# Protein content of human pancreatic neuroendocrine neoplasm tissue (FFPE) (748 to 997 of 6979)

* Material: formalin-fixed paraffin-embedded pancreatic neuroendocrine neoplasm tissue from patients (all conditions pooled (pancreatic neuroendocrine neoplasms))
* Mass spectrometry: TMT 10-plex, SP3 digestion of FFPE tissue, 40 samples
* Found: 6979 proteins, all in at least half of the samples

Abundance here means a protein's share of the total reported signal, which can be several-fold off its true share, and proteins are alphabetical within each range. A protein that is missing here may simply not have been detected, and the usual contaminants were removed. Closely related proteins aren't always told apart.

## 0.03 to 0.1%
ALDH7A1; CADPS; H2AZ1; IGF2R; NASP; PCMT1; PSMB1; RPL28; SEC22B; SLK; TFAM; TXNDC5; USP9X; ZFR.

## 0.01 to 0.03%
ABAT; ABCE1; ABLIM1; ACADM; ALDH16A1; ALDH18A1; ALDH3A2; ALDOC; AP1G1; AP2B1; AP2M1; APEH; APEX1.
API5; APMAP; APOA2; APOE; ARHGAP1; ARPC4; ASS1; ATP1A3; ATP5PB; ATP9A; ATXN2L; BLVRB; CAPN2.
CAV1; CAVIN1; CD44; CD63; CDC42; CDC5L; CDH1; CHDH; CKAP5; CLINT1; CLIP1; CMBL; CNP.
COPS4; CORO7; COTL1; CPT2; CSTB; CYB5R3; DBI; DCTN3; DDAH1; DDAH2; DDOST; DDT; DDX23.
DDX42; DES; DIAPH1; DLAT; DNAJA2; EDF1; EEF1B2; EFHD2; EIF3G; EIF3I; EIF4H; ELAVL1; ESD.
FARSA; FBL; FKBP3; FSCN1; FXR1; GFM1; GMPS; GNAI2; GNAO1; GNB2; GOT1; GPHN; GPX1.
GPX4; GRIPAP1; GSPT1; GSTO1; GUSB; H1-5; H2AC7; HDHD2; HEXA; HINT1; HLA-A; HMGCS2; HNRNPA0.
HNRNPA1; HSPA2; HSPH1; IARS2; IGLL5; ILF2; IPO5; ITIH4; JUP; KANK2; KIF13B; KLC2; KNG1.
LAMA2; LAMP1; LCP1; LETM1; LMO7; LPP; LRRC59; LTBP4; LUC7L3; LYPLA1; MAP1A; MAP1S; MAPK1.
MARS1; MCAM; MCCC2; MLEC; MPRIP; MT-CO2; MTA2; NAA15; NAXD; NCAM1; NDRG1; NDUFS3; NDUFV2.
NIBAN2; NOLC1; NOMO1; NOP58; NSFL1C; NUCB2; NUP93; NUP98; OSBP; PACSIN2; PAICS; PALLD; PCBP2.
PCSK2; PCYOX1; PDHA1; PDLIM1; PDLIM5; PDXDC1; PFAS; PLAA; PLXNB2; PNPT1; POLR2A; PPFIA1; PRDX3.
PREP; PRRC1; PSMA5; PSMA7; PSMB6; PSMC2; PSMC4; PSMC5; PSMD5; PTPN23; RAB6A; RBM25; RIC8A.
RPL11; RPL15; RPL21; RPL23; RPL9; RPN2; RPS14; RPS17; RPS25; RPS6KA3; RSU1; RUFY1; RUVBL2.
SACM1L; SAFB2; SAMHD1; SCRIB; SDF4; SEC24C; SF3A1; SHTN1; SKIC2; SLC25A13; SMAP; SMARCA5; SMU1.
SNRPA; SNRPD2; SOD2; SON; SPTB; SRP9; SRSF10; SRSF9; STT3A; SUGT1; SUMO3; SYNM; SYNPO.
SYNPO2; TBCB; TFG; TGOLN2; TIPRL; TLN2; TMED4; TOP1; TPP2; TRA2A; TRA2B; TUBA4A; TXNRD1.
UBAP2L; UBTF; UNC45A; UPF1; UQCRFS1; USP14; VIL1; VPS35; VWA1; VWA5A; VWA5B2; XPO1; YKT6.
ZNF638; ZYX.